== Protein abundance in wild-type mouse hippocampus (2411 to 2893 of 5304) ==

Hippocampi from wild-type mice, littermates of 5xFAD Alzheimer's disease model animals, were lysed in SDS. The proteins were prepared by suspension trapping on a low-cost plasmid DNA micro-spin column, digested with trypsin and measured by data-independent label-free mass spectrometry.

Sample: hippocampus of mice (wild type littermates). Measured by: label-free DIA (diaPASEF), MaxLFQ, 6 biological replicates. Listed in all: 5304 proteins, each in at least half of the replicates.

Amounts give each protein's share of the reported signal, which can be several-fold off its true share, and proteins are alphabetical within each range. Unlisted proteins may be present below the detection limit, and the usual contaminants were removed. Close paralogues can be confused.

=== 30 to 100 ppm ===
2310061I04Rik
Abhd4
Ache
Acp2
Acsf3
Acss1
Adgrb1
Adissp
Ado
Adprh
Agap1
Aifm3
Aimp1
Akt1s1
Akt3
Aldh3b1
Amer2
Amigo1
Ank1
Ankfy1
Ankrd29
Anxa2
Ap1s2
Ap3s1
Ap3s2
Apba1
Apex1
Api5
Aplp2
Appl2
Aprt
Arcn1
Arhgap23
Arhgap26
Arhgap35
Arhgdib
Armc8
Arpin
Arrb1
Asap2
Asphd2
Atp2c1
Atpaf1
Atxn2
Atxn2l
Avl9
Bcap29
Bckdk
Bcl2l1
Blvra
Blvrb
Bnip1
Btbd8
Bzw1
C1qtnf4
C2cd5
Cab39l
Cacna1b
Cacng3
Cacybp
Camk4
Camkk1
Camlg
Camsap3
Cbr3
Cc2d1a
Ccdc47
Ccdc51
Ccdc85a
Ccsap
Cd44
Cd99l2
Cdc42ep4
Cdh10
Cdk14
Cdkl5
Cdv3
Cenpv
Cep170
Chmp1b2
Chmp2b
Cisd2
Clcn3
Clec2l
Clpx
Cmbl
Cmc4
Cnn3
Cnnm1
Cnnm2
Coa7
Commd10
Copa
Copb2
Copg2
Coq5
Cpeb2
Cpt1a
Cpt2
Cryl1
Cryzl1
Csnk1e
Ctsa
Cuedc2
Cul4a
Cybrd1
Cyth3
Daam2
Dars2
Dazap1
Ddah2
Denr
Dhrs7
Dip2a
Dip2b
Diras1
Dkk3
Dmac2l
Dmd
Dnajb1
Dnajc3
Dock3
Dpm1
Dpp3
Drg1
Dst
Ecsit
Eif1ax
Eif3b
Eif3f
Eif3j1/Eif3j2
Eif3l
Eif5
Eif6
Elmod1
Emc10
Emc7
Eml1
Enpp2
Epb41
Ephb3
Ephx2
Erg28
Extl2
Fads1
Fahd1
FAM120A
Fam120c
Fam171a1
Fam234b
Fam241b
Fam98b
Fdps
Fdxr
Fibcd1
Fibp
Flad1
Fmnl1
Fmr1
Fnbp1
Folr1
Fxn
G6pdx
Gabra2
Gabra4
Galnt17
Gatc
Gba1
Gcat
Get4
Gfod1
Gfus
Gga1
Gga3
Gipc1
Gldc
Gmds
Gmppb
Gnpda1
Gnpda2
Gprc5b
Gpt2
Gpx1
Grip1
Gripap1
Hapln2
Hccs
Hdac11
Hexa
Hsdl2
Iba57
Ica1
Idi1
Impact
Inpp5j
Iqsec3
Islr2
Isyna1
Itgb1
Jakmip3
Kcnc2
Kcnd3
Kcnj10
Kdsr
Ldah
Lgi2
Limd2
Lpcat2
Lpgat1
Lrfn1
Lrfn2
Lrfn5
Lrrtm2
Lrrtm4
Lztfl1
Magi1
Map2k2
Map2k6
Map7d2
Mast1
Mat2a
Mavs
Mbnl2/Mbnl1
Mcat
Mcrip1
Mdga2
MGI:1916801
MGI:1918234
MGI:1920042
Mical3
Miga2
Mipep
Mlycd
Mpp1
Mrpl13
Mrpl16
Mrpl17
Mrpl18
Mrpl22
Mrpl24
Mrpl27
Mrpl28
Mrpl39
Mrpl41
Mrpl44
Mrpl45
Mrpl46
Mrpl50
Mrpl53
Mrpl9
Mrps16
Mrps17
Mrps2
Mrps24
Mrps25
Mrps27
Mrps30
Mrps31
Mrps33
Mrs2
Msra
Mtor
Naga
Nagk
Nck1
Ndufaf1
Nedd4
Nenf
Nhsl2
Nisch
Nit2
Nlgn4l
Nlrx1
Npc2
Nrbp2
Nrdc
Nucks1
Nudt5
Osbp
Oxa1l
Oxsr1
Pabpc4
Padi2
Pcdh19
Pde4a
Pde4d
Pdlim5
Pdp1
Pdpk1
Pdzd8
Pepd
Pfdn4
Pgm3
Phka1
Pi4k2a
Pik3c3
Pip4p1
Pithd1
Pitpnc1
Pkp2
Plcxd3
Plppr2
Pmch
Pnp
Poglut1
Poldip2
Pomgnt2
Ppil1
Ppm1b
Ppp1r2
Ppp6c
Ppp6r2
Pptc7
Prepl
Prkaa2
Prkab2
Prmt1
Prune1
Psip1
Psmc6
Psmd1
Psmd4
Psph
Ptbp2
Ptcd3
Ptdss2
Ptgr2
Ptpmt1
Ptpn5
Ptrh2
Pts
Pvalb
Pygl
Rab11fip5
Rab26
Rab27a
Rab2b
Rab3gap1
Rab3gap2
Rabggtb
Ralb
Rap1gap
Rap1gap2
Rasa3
Rasgef1a
Rb1cc1
Rbfox3
Rbp1
Rbsn
Rell2
Rexo2
Rgs20
Ric8a
Rilpl1
Rin1
Rmnd1
Rragc
Rrbp1
Ruvbl2
S100b
Scn1a
Sdc4
Sdk2
Sec11a
Sec13
Sec61a2
Selenof
Selenom
Sema4b
Sema7a
Serinc1
Set
Sgpl1
Sh3bgrl2
Sh3kbp1
Shroom2
Sidt1
Sipa1l3
Slc12a6
Slc1a1
Slc22a23
Slc25a42
Slc30a1
Slc4a7
Slc7a11
Slc7a2
Slc7a8
Slitrk2
Smg1
Smpd1
Snrk
Snx17
Snx30
Snx6
Sorl1
Spg7
Spire1
Spock2
Spryd7
Sqor
Srprb
Srsf1
Ssb
Stim1
Stx17
Stx4
Stxbp3
Sult4a1
Supv3l1
Surf1
Syt11
Taco1
Tagln2
Tamalin
Taok2
Tardbp
Tars2
Tbca
Tbrg4
Tdrkh
Tial1
Timmdc1
Tjp2
Tk2
Tm9sf3
Tmem106b
Tmem121b
Tmem163
Tmem181a
Tmem38a
Tmem43
Tmem63b
Tnc
Tnpo1
Trappc1
Trappc9
Triap1
Trim9
Trio
Trnt1
Trp53i11
Trpv2
Tsc2
Tsc22d1
Ttc19
Ttc9
Tusc2
Txnrd2
Ubac2
Ube2j1
Ube2z
Ubl3
Ubl4a
Ubxn2b
Ufc1
Unc5a
Upf1
Uqcc1
Uqcc2
Usp7
Vac14
Vcpip1
Vma21
Vps11
Vps13c
Vps16
Vps28
Vps33a
Vps50
Vps53
Vwa8
Wdfy3
Wdr44
Wdr54
Wipf2
Wipi2
Xkr4
Xpnpep3
Xpo7
Yes1
Zc2hc1a
Zmpste24
Zyx